# Proteome changes in human hTERT-RPE-1 cells 10 hours after release from palbociclib arrest

hTERT-RPE-1 cells are non-transformed, telomerase-immortalised human retinal epithelial cells. They were arrested in late G1 for 24 hours with the CDK4/6 inhibitor palbociclib and then released into fresh medium. Cells harvested 10 hours after release, largely in G2, are compared with cells harvested at release.

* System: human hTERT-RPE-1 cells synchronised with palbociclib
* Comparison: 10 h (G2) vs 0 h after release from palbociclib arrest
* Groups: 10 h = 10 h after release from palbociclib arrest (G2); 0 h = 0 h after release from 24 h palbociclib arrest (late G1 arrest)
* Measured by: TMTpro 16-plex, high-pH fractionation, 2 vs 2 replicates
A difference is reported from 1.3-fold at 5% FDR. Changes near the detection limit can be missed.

Of 7131 proteins compared, 169 were higher and 14 lower in “10 h” than in “0 h”.

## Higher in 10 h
* PCLAF; 5.7x, 2/2 agree, q=1e-06
* FBXO5; 4.7x, 2/2 agree, q=7e-06
* ANLN; 4.5x, 2/2 agree, q=9e-06
* RRM2; 4.4x, 2/2 agree, q=1e-06
* GTSE1; 4.2x, 2/2 agree, q=1e-06
* TPX2; 4.2x, 2/2 agree, q=1e-06
* CDC20; 4.2x, 2/2 agree, q=1e-06
* PLK1; 4.2x, 2/2 agree, q=1e-06
* NUSAP1; 4.1x, 2/2 agree, q=1e-06
* MKI67; 4x, 2/2 agree, q=1e-06
* CLSPN; 3.9x, 2/2 agree, q=1e-06
* TOP2A; 3.9x, 2/2 agree, q=1e-06
* CCNB1; 3.9x, 2/2 agree, q=1e-06
* FAM111B; 3.8x, 2/2 agree, q=2e-05
* KIFC1; 3.8x, 2/2 agree, q=1e-06
* CDCA8; 3.8x, 2/2 agree, q=1e-06
* CKAP2L; 3.8x, 2/2 agree, q=1e-06
* UBE2C; 3.7x, 2/2 agree, q=1e-06
* HMMR; 3.6x, 2/2 agree, q=1e-06
* TACC3; 3.6x, 2/2 agree, q=1e-06
* SGO2; 3.6x, 2/2 agree, q=4e-06
* PRC1; 3.5x, 2/2 agree, q=1e-06
* AURKB; 3.5x, 2/2 agree, q=4e-06
* GMNN; 3.5x, 2/2 agree, q=2e-06
* KIF11; 3.5x, 2/2 agree, q=1e-06
* BIRC5; 3.2x, 2/2 agree, q=2e-05
* SHCBP1; 3.2x, 2/2 agree, q=1e-05
* CKAP2; 3.2x, 2/2 agree, q=1e-06
* AURKA; 3.2x, 2/2 agree, q=4e-06
* RACGAP1; 3.2x, 2/2 agree, q=1e-06
* CENPF; 3.1x, 2/2 agree, q=2e-06
* KIF2C; 3.1x, 2/2 agree, q=5e-05
* CENPE; 3x, 2/2 agree, q=2e-06
* CCNB2; 3x, 2/2 agree, q=5e-06
* PRR11; 2.9x, 2/2 agree, q=1e-05
* TK1; 2.9x, 2/2 agree, q=2e-06
* KIF23; 2.9x, 2/2 agree, q=2e-06
* CCNA2; 2.9x, 2/2 agree, q=6e-06
* ATAD2; 2.8x, 2/2 agree, q=2e-06
* KIF20B; 2.8x, 2/2 agree, q=2e-06
* SLBP; 2.8x, 2/2 agree, q=1e-05
* DTL; 2.8x, 2/2 agree, q=1e-05
* PIMREG; 2.7x, 2/2 agree, q=2e-05
* UBE2T; 2.7x, 2/2 agree, q=4e-05
* ZWINT; 2.7x, 2/2 agree, q=2e-05
* CDCA3; 2.7x, 2/2 agree, q=3e-06
* KIF18B; 2.6x, 2/2 agree, q=0.0001
* BUB1; 2.6x, 2/2 agree, q=4e-06
* CDCA5; 2.5x, 2/2 agree, q=2e-05
* WDR76; 2.5x, 2/2 agree, q=5e-05
* CDCA2; 2.5x, 2/2 agree, q=4e-06
* ECT2; 2.5x, 2/2 agree, q=4e-06
* MASTL; 2.4x, 2/2 agree, q=5e-05
* KIF22; 2.4x, 2/2 agree, q=5e-06
* FAM83D; 2.4x, 2/2 agree, q=0.0002
* BUB1B; 2.4x, 2/2 agree, q=5e-06
* SKA3; 2.4x, 2/2 agree, q=5e-06
* ORC6; 2.4x, 2/2 agree, q=1e-05
* UBE2S; 2.4x, 2/2 agree, q=5e-06
* HJURP; 2.4x, 2/2 agree, q=5e-06
* TTK; 2.3x, 2/2 agree, q=6e-06
* INCENP; 2.3x, 2/2 agree, q=6e-06
* MELK; 2.3x, 2/2 agree, q=2e-05
* HELLS; 2.3x, 2/2 agree, q=6e-06
* CHAF1B; 2.2x, 2/2 agree, q=8e-06
* CDC6; 2.2x, 2/2 agree, q=1e-05
* BRIP1; 2.2x, 2/2 agree, q=9e-06
* STIL; 2.2x, 2/2 agree, q=4e-05
* RAD54B; 2.2x, 2/2 agree, q=2e-05
* CDC25B; 2.1x, 2/2 agree, q=7e-05
* BLM; 2.1x, 2/2 agree, q=0.0001
* CENPQ; 2.1x, 2/2 agree, q=0.0003
* WEE1; 2.1x, 2/2 agree, q=0.002
* CENPU; 2x, 2/2 agree, q=0.002
* CEP55; 2x, 2/2 agree, q=2e-05
* PKMYT1; 2x, 2/2 agree, q=2e-05
* BRCA1; 2x, 2/2 agree, q=2e-05
* ASPM; 1.9x, 2/2 agree, q=2e-05
* GAS2L3; 1.9x, 2/2 agree, q=0.0003
* SMTN; 1.9x, 2/2 agree, q=2e-05
* ASF1B; 1.9x, 2/2 agree, q=0.0004
* UHRF1; 1.9x, 2/2 agree, q=2e-05
* ARHGAP11A; 1.9x, 2/2 agree, q=0.0002
* RASSF1; 1.9x, 2/2 agree, q=0.0002
* TYMS; 1.9x, 2/2 agree, q=5e-05
* MND1; 1.9x, 2/2 agree, q=0.0001
* DLGAP5; 1.9x, 2/2 agree, q=3e-05
* KIF20A; 1.8x, 2/2 agree, q=6e-05
* KNL1; 1.8x, 2/2 agree, q=4e-05
* SKP2; 1.8x, 2/2 agree, q=0.0004
* MIS18A; 1.8x, 2/2 agree, q=0.0004
* PBK; 1.7x, 2/2 agree, q=5e-05
* FIRRM; 1.7x, 2/2 agree, q=0.0003
* SPAG5; 1.7x, 2/2 agree, q=7e-05
* CHAF1A; 1.7x, 2/2 agree, q=8e-05
* FANCI; 1.7x, 2/2 agree, q=8e-05
* KIF4A; 1.7x, 2/2 agree, q=8e-05
* MAFF; 1.7x, 2/2 agree, q=0.0008
* NCAPG2; 1.6x, 2/2 agree, q=0.0001
* CDK1; 1.6x, 2/2 agree, q=0.0001
* KIF18A; 1.6x, 2/2 agree, q=0.003
* DHFR; 1.6x, 2/2 agree, q=0.0001
* RMI1; 1.6x, 2/2 agree, q=0.0001
* HASPIN; 1.6x, 2/2 agree, q=0.002
* DDX11L8; 1.6x, 2/2 agree, q=0.009
* SPDL1; 1.6x, 2/2 agree, q=0.0001
* SASS6; 1.6x, 2/2 agree, q=0.003
* NDC80; 1.6x, 2/2 agree, q=0.0001
* TEX30; 1.6x, 2/2 agree, q=0.0004
* OBI1; 1.6x, 2/2 agree, q=0.0006
* RAD18; 1.6x, 2/2 agree, q=0.0002
* RBL1; 1.6x, 2/2 agree, q=0.0003
* NUF2; 1.6x, 2/2 agree, q=0.0002
* CUEDC2; 1.6x, 2/2 agree, q=0.0003
* STC1; 1.6x, 2/2 agree, q=0.002
* CHEK1; 1.6x, 2/2 agree, q=0.0003
* TIMELESS; 1.6x, 2/2 agree, q=0.0002
* NPAT; 1.5x, 2/2 agree, q=0.003
* MIS18BP1; 1.5x, 2/2 agree, q=0.0004
* BARD1; 1.5x, 2/2 agree, q=0.001
* USP37; 1.5x, 2/2 agree, q=0.006
* PLAU; 1.5x, 2/2 agree, q=0.0003
* LIG1; 1.5x, 2/2 agree, q=0.0003
* CDC45; 1.5x, 2/2 agree, q=0.02
* POLA2; 1.5x, 2/2 agree, q=0.0003
* DIAPH3; 1.5x, 2/2 agree, q=0.0004
* MAFG; 1.5x, 2/2 agree, q=0.03
* POC1A; 1.5x, 2/2 agree, q=0.007
* POLE; 1.5x, 2/2 agree, q=0.001
* UNG; 1.5x, 2/2 agree, q=0.005
* SDC4; 1.5x, 2/2 agree, q=0.001
* CDK2; 1.5x, 2/2 agree, q=0.0004
* H1-2; 1.5x, 2/2 agree, q=0.006
* RIF1; 1.5x, 2/2 agree, q=0.0005
* TOPBP1; 1.4x, 2/2 agree, q=0.008
* CASP2; 1.4x, 2/2 agree, q=0.003
* CDC25C; 1.4x, 2/2 agree, q=0.03
* UBR7; 1.4x, 2/2 agree, q=0.0006
* FOSL1; 1.4x, 2/2 agree, q=0.0007
* KNSTRN; 1.4x, 2/2 agree, q=0.0007
* KPNA2; 1.4x, 2/2 agree, q=0.0007
* CPAP; 1.4x, 2/2 agree, q=0.01
* DNA2; 1.4x, 2/2 agree, q=0.003
* GINS1; 1.4x, 2/2 agree, q=0.001
* ETS1; 1.4x, 2/2 agree, q=0.002
* CIT; 1.4x, 2/2 agree, q=0.0008
* AKAP12; 1.4x, 2/2 agree, q=0.0009
* GINS2; 1.4x, 2/2 agree, q=0.01
* ITPRIP; 1.4x, 2/2 agree, q=0.005
* TFPI; 1.4x, 2/2 agree, q=0.01
* FIGNL1; 1.4x, 2/2 agree, q=0.01
* CDC27; 1.4x, 2/2 agree, q=0.001
* FAM111A; 1.4x, 2/2 agree, q=0.001
* LAMB3; 1.4x, 2/2 agree, q=0.01
* CDC7; 1.4x, 2/2 agree, q=0.01
* MBD4; 1.4x, 2/2 agree, q=0.01
* NAB2; 1.4x, 2/2 agree, q=0.004
* RFWD3; 1.4x, 2/2 agree, q=0.01
* RRN3; 1.4x, 2/2 agree, q=0.009
* SERPINB2; 1.4x, 2/2 agree, q=0.002
* POLD3; 1.4x, 2/2 agree, q=0.002
* IGFBP3; 1.4x, 2/2 agree, q=0.01
* CGGBP1; 1.3x, 2/2 agree, q=0.01
* IVNS1ABP; 1.3x, 2/2 agree, q=0.003
* SOX9; 1.3x, 2/2 agree, q=0.009
* WDHD1; 1.3x, 2/2 agree, q=0.002
* BNIP3L; 1.3x, 2/2 agree, q=0.009
* KIF14; 1.3x, 2/2 agree, q=0.003
* FEN1; 1.3x, 2/2 agree, q=0.003

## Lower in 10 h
* POLD4; 2.5x, 2/2 agree, q=8e-05
* CDKN1B; 2.4x, 2/2 agree, q=9e-06
* TGFB2; 1.8x, 2/2 agree, q=0.02
* PDCD4; 1.6x, 2/2 agree, q=0.0002
* PDGFRB; 1.6x, 2/2 agree, q=0.0001
* CCND1; 1.6x, 2/2 agree, q=0.0002
* ANKRD1; 1.6x, 2/2 agree, q=0.0002
* IRS1; 1.5x, 2/2 agree, q=0.009
* AHR; 1.5x, 2/2 agree, q=0.0003
* CDKN1A; 1.5x, 2/2 agree, q=0.008
* CCBE1; 1.4x, 2/2 agree, q=0.009
* SOS2; 1.4x, 2/2 agree, q=0.01
* RUNX2; 1.4x, 2/2 agree, q=0.01
* ZNF703; 1.3x, 2/2 agree, q=0.01

Regulators of mitosis and spindle assembly rise several-fold, including PLK1, cyclin B1, TPX2, CDC20, Aurora A and B, KIF11 and TOP2A. The CDK inhibitor p27 and cyclin D1 decrease, as do PDGFRB and IRS1, which belong to growth-factor signalling.